**Matrix remodeling associated 7 (MXRA7), Equus caballus**

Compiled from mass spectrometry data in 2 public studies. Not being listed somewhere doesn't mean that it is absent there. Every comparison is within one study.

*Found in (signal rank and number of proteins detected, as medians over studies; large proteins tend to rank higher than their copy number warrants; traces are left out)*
- deep digital flexor tendon — rank 1800 of 3900 (1 study)
- superficial digital flexor tendon — rank 2200 of 4600 (1 study)
- common digital extensor tendon — rank 2500 of 3800 (1 study)
- right atrium — rank 3300 of 4800 (1 study)

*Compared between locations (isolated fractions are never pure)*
- deep digital flexor tendon vs common digital extensor tendon [Equus caballus]: 1.7-fold higher (n=19)